## Protein content of human MM1.S multiple myeloma cells in culture (rows 1–385 of 5400)

MM1.S is a glucocorticoid-sensitive human multiple myeloma cell line, a model of malignant antibody-secreting plasma cells. Cells were grown in medium with charcoal-stripped serum, given only the ethanol solvent for 24 hours, and whole-cell lysates were analysed by label-free data-independent mass spectrometry. This is the untreated baseline for a study on glucocorticoid and mineralocorticoid receptor drugs.

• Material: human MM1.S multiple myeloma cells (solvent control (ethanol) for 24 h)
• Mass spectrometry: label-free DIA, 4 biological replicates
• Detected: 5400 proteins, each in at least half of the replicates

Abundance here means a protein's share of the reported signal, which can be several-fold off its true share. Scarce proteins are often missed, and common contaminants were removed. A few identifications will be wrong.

• H4C1 [P62805]: 7.7%
• H2AX/H2AC21 [P16104]: 5.1%
• POTEI/ACTB/ACTG1 [P0CG38]: 4.7%
• H2BC5/H2BC14 [P58876]: 4.2%
• H3-7 [Q5TEC6]: 3.8%
• GAPDH [P04406]: 3%
• PPIA [P62937]: 2.2%
• ACTBL2 [Q562R1]: 2.2%
• ACTB/ACTG1 [P60709]: 1.6%
• MIF [P14174]: 0.97%
• HSP90AB1 [P08238]: 0.8%
• H1-4/H1-3/H1-2 [P10412]: 0.68%
• PGK1 [P00558]: 0.63%
• LCP1 [P13796]: 0.6%
• EEF1A1/EEF1A1P5 [P68104]: 0.6%
• PFN1 [P07737]: 0.58%
• H3C1/H3-3A/H3C15 [P68431]: 0.55%
• PPIB [P23284]: 0.54%
• VIM [P08670]: 0.53%
• HSPA8 [P11142]: 0.49%
• HSP90B1 [P14625]: 0.42%
• ATP5F1A [P25705]: 0.4%
• TXNDC5 [Q8NBS9]: 0.38%
• HSP90AA1 [P07900]: 0.37%
• EEF2 [P13639]: 0.35%
• HSPE1 [P61604]: 0.33%
• TPI1 [P60174]: 0.31%
• ATP5F1B [P06576]: 0.28%
• PKM [P14618]: 0.28%
• HSPA5 [P11021]: 0.26%
• ENO1 [P06733]: 0.26%
• RPLP2 [P05387]: 0.25%
• UCHL1 [P09936]: 0.24%
• HSPD1 [P10809]: 0.23%
• SUB1 [P53999]: 0.23%
• MZB1 [Q8WU39]: 0.22%
• H2AC11/H2AC7/H2AC20/… [P0C0S8]: 0.22%
• RPL6 [Q02878]: 0.22%
• HSPA9 [P38646]: 0.22%
• PGAM1 [P18669]: 0.21%
• P4HB [P07237]: 0.2%
• GPI [P06744]: 0.2%
• RPS8 [P62241]: 0.2%
• HNRNPU [Q00839]: 0.2%
• RPL12 [P30050]: 0.2%
• MDH2 [P40926]: 0.19%
• HNRNPD [Q14103]: 0.19%
• RPL27A [P46776]: 0.19%
• MDH1 [P40925]: 0.19%
• CLIC1 [O00299]: 0.19%
• TUBA4A [P68366]: 0.18%
• LDHA [P00338]: 0.18%
• TUBA1C [Q9BQE3]: 0.18%
• MYH9 [P35579]: 0.18%
• PHB1 [P35232]: 0.18%
• TAGLN2 [P37802]: 0.18%
• H2AC4/H2AC25/H2AC6 [P04908]: 0.18%
• RPS16 [P62249]: 0.17%
• PDIA4 [P13667]: 0.17%
• ARHGDIA [P52565]: 0.17%
• PRDX1 [Q06830]: 0.17%
• PCBP1 [Q15365]: 0.17%
• VCP [P55072]: 0.17%
• TUBB/TUBB4B/TUBB2A/… [P07437]: 0.17%
• RAC2 [P15153]: 0.17%
• NHERF1 [O14745]: 0.17%
• HNRNPA1 [P09651]: 0.17%
• GSTP1 [P09211]: 0.17%
• PDIA6 [Q15084]: 0.17%
• TKT [P29401]: 0.16%
• RPL7 [P18124]: 0.16%
• HNRNPA2B1 [P22626]: 0.16%
• MACROH2A1 [O75367]: 0.16%
• ALDOA [P04075]: 0.16%
• RPS25 [P62851]: 0.16%
• LGALS1 [P09382]: 0.16%
• CCT8 [P50990]: 0.16%
• RPS3 [P23396]: 0.16%
• RPSA [P08865]: 0.16%
• HINT1 [P49773]: 0.16%
• RPS13 [P62277]: 0.15%
• RPL11 [P62913]: 0.15%
• SET [Q01105]: 0.15%
• RPL13 [P26373]: 0.15%
• RPS18 [P62269]: 0.15%
• RPL22 [P35268]: 0.15%
• CALM1/CALM2/CALM3 [P0DP23]: 0.15%
• ACTC1 [P68032]: 0.15%
• H1-5 [P16401]: 0.15%
• HNRNPK [P61978]: 0.15%
• RPL23A [P62750]: 0.14%
• RPL7A [P62424]: 0.14%
• RPS28 [P62857]: 0.14%
• EEF1D [P29692]: 0.14%
• MYL6B/MYL6 [P14649]: 0.14%
• RPL24 [P83731]: 0.14%
• ARHGDIB [P52566]: 0.14%
• HNRNPM [P52272]: 0.14%
• H2AZ1/H2AZ2 [P0C0S5]: 0.14%
• SRSF3 [P84103]: 0.14%
• TALDO1 [P37837]: 0.13%
• RPL18 [Q07020]: 0.13%
• CORO1A [P31146]: 0.13%
• PCBP2 [Q15366]: 0.13%
• NCL [P19338]: 0.13%
• ANXA2 [P07355]: 0.13%
• CSTB [P04080]: 0.13%
• ANXA6 [P08133]: 0.13%
• RAN [P62826]: 0.13%
• SYNCRIP [O60506]: 0.13%
• RPS6 [P62753]: 0.13%
• CDV3 [Q9UKY7]: 0.13%
• PDIA3 [P30101]: 0.13%
• PARP1 [P09874]: 0.13%
• RPL30 [P62888]: 0.13%
• STIP1 [P31948]: 0.13%
• PTGES3 [Q15185]: 0.12%
• ARPC3 [O15145]: 0.12%
• XRCC5 [P13010]: 0.12%
• CISD2 [Q8N5K1]: 0.12%
• HNRNPC [P07910]: 0.12%
• CFL1 [P23528]: 0.12%
• RPL13A [P40429]: 0.12%
• RPL23 [P62829]: 0.12%
• SLC25A5/SLC25A4/SLC25A6 [P05141]: 0.12%
• MYL6 [P60660]: 0.12%
• CNDP2 [Q96KP4]: 0.12%
• IDH2 [P48735]: 0.11%
• IGLL5 [B9A064]: 0.11%
• TMEM109 [Q9BVC6]: 0.11%
• HYOU1 [Q9Y4L1]: 0.11%
• SND1 [Q7KZF4]: 0.1%
• H2AC21 [Q8IUE6]: 0.1%
• RPL35A [P18077]: 0.1%
• ANXA5 [P08758]: 0.1%
• EEF1B2 [P24534]: 0.1%
• RPS20 [P60866]: 0.1%
• LDHB [P07195]: 0.1%
• RPS12 [P25398]: 0.099%
• S100A11 [P31949]: 0.099%
• MYL12B/MYL12A [O14950]: 0.097%
• UBA1 [P22314]: 0.097%
• DDOST [P39656]: 0.096%
• TPM3 [P06753]: 0.095%
• NME2P1/NME2 [O60361]: 0.095%
• PRDX2 [P32119]: 0.094%
• ACTR2 [P61160]: 0.094%
• RPS9 [P46781]: 0.093%
• BANF1 [O75531]: 0.093%
• SOD1 [P00441]: 0.092%
• RALY [Q9UKM9]: 0.091%
• SNRPB [P14678]: 0.091%
• PRKCSH [P14314]: 0.09%
• CD44 [P16070]: 0.089%
• TUFM [P49411]: 0.088%
• FBLL1 [A6NHQ2]: 0.088%
• PA2G4 [Q9UQ80]: 0.088%
• RPLP0 [P05388]: 0.088%
• RPS3A [P61247]: 0.088%
• FAU [P62861]: 0.087%
• RPL27 [P61353]: 0.087%
• RPS26 [P62854]: 0.087%
• PABPC4 [Q13310]: 0.087%
• NACA [E9PAV3]: 0.085%
• VDAC1 [P21796]: 0.085%
• ACTR3 [P61158]: 0.085%
• RPS2 [P15880]: 0.084%
• GANAB [Q14697]: 0.084%
• PCNA [P12004]: 0.083%
• RPL26/RPL26L1 [P61254]: 0.083%
• MYDGF [Q969H8]: 0.083%
• EEF1G [P26641]: 0.082%
• ITGB7 [P26010]: 0.082%
• ILF3 [Q12906]: 0.082%
• EIF4H [Q15056]: 0.082%
• XPNPEP3 [Q9NQH7]: 0.081%
• DPYSL2 [Q16555]: 0.08%
• ERP29 [P30040]: 0.08%
• RHOC/RHOA [P08134]: 0.08%
• SHMT2 [P34897]: 0.079%
• RPS15A [P62244]: 0.078%
• IMPDH2 [P12268]: 0.077%
• CLTC [Q00610]: 0.077%
• RPS23 [P62266]: 0.077%
• RPL34 [P49207]: 0.077%
• HNRNPA3 [P51991]: 0.077%
• PCBP3/PCBP1/PCBP2 [P57721]: 0.076%
• DBI [P07108]: 0.076%
• KHSRP [Q92945]: 0.076%
• RPL31 [P62899]: 0.075%
• ARPC5 [O15511]: 0.075%
• CYCS [P99999]: 0.075%
• PSMA1 [P25786]: 0.074%
• DDX39A/DDX39B [O00148]: 0.074%
• RPL10A [P62906]: 0.074%
• RPS4X [P62701]: 0.074%
• RPL3 [P39023]: 0.074%
• SRP9 [P49458]: 0.074%
• SNRPD3 [P62318]: 0.074%
• NPM1 [P06748]: 0.073%
• XRCC6 [P12956]: 0.072%
• HMGB2 [P26583]: 0.072%
• RPS21 [P63220]: 0.072%
• RPN1 [P04843]: 0.072%
• PARK7 [Q99497]: 0.071%
• YWHAZ [P63104]: 0.071%
• RPL4 [P36578]: 0.071%
• FABP5 [Q01469]: 0.071%
• DNPH1 [O43598]: 0.07%
• ATP5PO [P48047]: 0.069%
• PSME1 [Q06323]: 0.069%
• PGD [P52209]: 0.068%
• ATP5F1C [P36542]: 0.068%
• GAPVD1 [Q14C86]: 0.067%
• HSD17B10 [Q99714]: 0.067%
• RPS11 [P62280]: 0.067%
• RHOA [P61586]: 0.066%
• VDAC2 [P45880]: 0.066%
• MSN [P26038]: 0.066%
• PHB2 [Q99623]: 0.066%
• CCT3 [P49368]: 0.065%
• YWHAG [P61981]: 0.065%
• RPL14 [P50914]: 0.064%
• FASN [P49327]: 0.064%
• NME1 [P15531]: 0.064%
• EZR [P15311]: 0.063%
• RBMX/RBMXL1 [P38159]: 0.063%
• RANBP1 [P43487]: 0.063%
• CACYBP [Q9HB71]: 0.062%
• HNRNPL [P14866]: 0.061%
• NASP [P49321]: 0.061%
• GOT2 [P00505]: 0.061%
• RPS14 [P62263]: 0.061%
• UBE2N [P61088]: 0.06%
• SNRPE [P62304]: 0.06%
• RPS7 [P62081]: 0.06%
• MRPL12 [P52815]: 0.06%
• ARPC4 [P59998]: 0.06%
• RPS29 [P62273]: 0.059%
• RPL35 [P42766]: 0.059%
• GDI2 [P50395]: 0.059%
• TRAP1 [Q12931]: 0.059%
• ANP32A [P39687]: 0.059%
• SLC25A3 [Q00325]: 0.058%
• FDPS [P14324]: 0.057%
• HSPA1A/HSPA1B [P0DMV8]: 0.057%
• TXN [P10599]: 0.056%
• PRDX5 [P30044]: 0.056%
• LMNB1 [P20700]: 0.055%
• ARF1 [P84077]: 0.055%
• NAP1L1 [P55209]: 0.055%
• CALR [P27797]: 0.055%
• EIF6 [P56537]: 0.054%
• SRSF1 [Q07955]: 0.054%
• RPS19 [P39019]: 0.053%
• SRP14 [P37108]: 0.053%
• RPL8 [P62917]: 0.053%
• HCLS1 [P14317]: 0.052%
• NNT [Q13423]: 0.052%
• CTSD [P07339]: 0.052%
• H1-10 [Q92522]: 0.052%
• RPL10 [P27635]: 0.052%
• AHCY [P23526]: 0.051%
• ACO2 [Q99798]: 0.051%
• STMN1 [P16949]: 0.051%
• SSBP1 [Q04837]: 0.051%
• DNAJC1 [Q96KC8]: 0.05%
• CCT7 [Q99832]: 0.05%
• PAFAH1B1 [P43034]: 0.05%
• RPL15 [P61313]: 0.05%
• HNRNPR [O43390]: 0.05%
• ASCC3 [Q8N3C0]: 0.05%
• ANXA11 [P50995]: 0.05%
• ATIC [P31939]: 0.049%
• PRDX6 [P30041]: 0.049%
• ALDOC [P09972]: 0.049%
• PSMA7 [O14818]: 0.049%
• RRBP1 [Q9P2E9]: 0.049%
• MARS1 [P56192]: 0.049%
• LAP3 [P28838]: 0.048%
• HDGF [P51858]: 0.048%
• LMNA [P02545]: 0.048%
• RPL29 [P47914]: 0.048%
• SRSF7 [Q16629]: 0.048%
• WDR1 [O75083]: 0.048%
• ERP44 [Q9BS26]: 0.048%
• RPL19 [P84098]: 0.048%
• TUBB4B [P68371]: 0.048%
• TBCA [O75347]: 0.048%
• SH3BGRL3 [Q9H299]: 0.048%
• RPS24 [P62847]: 0.047%
• VARS1 [P26640]: 0.047%
• RPS17 [P08708]: 0.047%
• CALU [O43852]: 0.046%
• PCP4 [P48539]: 0.046%
• CCT2 [P78371]: 0.046%
• DDT [P30046]: 0.046%
• PRDX4 [Q13162]: 0.046%
• ITPA [Q9BY32]: 0.045%
• EIF5A [P63241]: 0.045%
• GSTO1 [P78417]: 0.045%
• HSPA6/HSPA7 [P17066]: 0.045%
• RPS27A/UBA52 [P62979]: 0.044%
• RBBP4/RBBP7 [Q09028]: 0.044%
• SFPQ [P23246]: 0.044%
• CANX [P27824]: 0.044%
• CKAP5 [Q14008]: 0.044%
• ATP5ME [P56385]: 0.044%
• HADH [Q16836]: 0.044%
• SPCS2 [Q15005]: 0.044%
• PDXK [O00764]: 0.044%
• MCM3 [P25205]: 0.043%
• TXNL1 [O43396]: 0.043%
• HPRT1 [P00492]: 0.043%
• SLC1A5 [Q15758]: 0.042%
• DUS3L [Q96G46]: 0.042%
• ACAT1 [P24752]: 0.042%
• PSME2 [Q9UL46]: 0.042%
• ANP32E [Q9BTT0]: 0.042%
• ATP5MG [O75964]: 0.042%
• ST13 [P50502]: 0.042%
• AKR1A1 [P14550]: 0.042%
• JCHAIN [P01591]: 0.042%
• CCT5 [P48643]: 0.042%
• USP5 [P45974]: 0.042%
• ATP5F1D [P30049]: 0.042%
• RTCB [Q9Y3I0]: 0.042%
• LAMP1 [P11279]: 0.041%
• ACTN4 [O43707]: 0.041%
• ICAM3 [P32942]: 0.041%
• HNRNPF [P52597]: 0.041%
• EIF3CL/EIF3C [B5ME19]: 0.041%
• HMGB1 [P09429]: 0.041%
• RPL36A/RPL36AL [P83881]: 0.041%
• YTHDC2 [Q9H6S0]: 0.04%
• DNAJC19 [Q96DA6]: 0.04%
• TRIM28 [Q13263]: 0.04%
• CORO1C [Q9ULV4]: 0.04%
• CRIP1 [P50238]: 0.04%
• PHGDH [O43175]: 0.04%
• GYG1 [P46976]: 0.04%
• CSE1L [P55060]: 0.039%
• CDC42 [P60953]: 0.039%
• DDX5 [P17844]: 0.039%
• FTL [P02792]: 0.039%
• PDCD6IP [Q8WUM4]: 0.039%
• FKBP4 [Q02790]: 0.039%
• TPD52 [P55327]: 0.039%
• PDLIM1 [O00151]: 0.039%
• CCT4 [P50991]: 0.039%
• SF3B2 [Q13435]: 0.039%
• FBL [P22087]: 0.039%
• ELAVL1 [Q15717]: 0.038%
• LUC7L2 [Q9Y383]: 0.038%
• PFDN2 [Q9UHV9]: 0.038%
• LRPPRC [P42704]: 0.038%
• EPRS1 [P07814]: 0.037%
• SNRPG [P62308]: 0.037%
• NONO [Q15233]: 0.037%
• NAP1L4 [Q99733]: 0.037%
• EIF4A1 [P60842]: 0.037%
• PRDX3 [P30048]: 0.037%
• SNU13 [P55769]: 0.037%
• PLEC [Q15149]: 0.036%
• PPA2 [Q9H2U2]: 0.036%
• MCM6 [Q14566]: 0.036%
• PDCD5 [O14737]: 0.036%
• GLO1 [Q04760]: 0.035%
• TPM4 [P67936]: 0.035%
• RPS5 [P46782]: 0.035%
• RPL21 [P46778]: 0.035%
• RPL17 [P18621]: 0.035%
• RNH1 [P13489]: 0.035%
• IQGAP1 [P46940]: 0.035%
• FEN1 [P39748]: 0.035%
• EIF4G1 [Q04637]: 0.035%
• C1QBP [Q07021]: 0.035%
• PSMA6 [P60900]: 0.034%
• RACK1 [P63244]: 0.034%
• CD48 [P09326]: 0.034%
• PPA1 [Q15181]: 0.034%
• CAPZB [P47756]: 0.034%
• CCT6A [P40227]: 0.034%
• GNAI2 [P04899]: 0.034%
• DPYSL3/DPYSL2 [Q14195]: 0.034%

Besides the usual histones, actin, glycolytic enzymes and chaperones, the list has a strong secretory signature. The ER folding machinery (endoplasmin, BiP, protein disulfide-isomerase, TXNDC5) and the plasma-cell protein MZB1 rank high, as expected for antibody-producing cells. The leukocyte actin-bundler plastin-2 also ranks high.